C-type LECtin (clec-57), Caenorhabditis elegans [Q19229]

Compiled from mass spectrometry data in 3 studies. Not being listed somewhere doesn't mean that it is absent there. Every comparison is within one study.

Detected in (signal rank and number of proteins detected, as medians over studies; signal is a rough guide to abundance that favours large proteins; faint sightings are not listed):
* whole animal [no. 4000 of 6000 (1 study)]

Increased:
* UV-B (60 mJ/cm2, 6 h) vs mock treatment — whole L1 larvae of Caenorhabditis elegans (wild type N2) — 1.6x (n=5)
* UV-B (60 mJ/cm2, 6 h) vs mock treatment — whole L1 larvae of Caenorhabditis elegans lin-52(n771) mutants — 1.7x (n=5)

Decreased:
* day 5 vs day 1 of adulthood, wild type — whole adult C. elegans worms — 1.6x (n=4)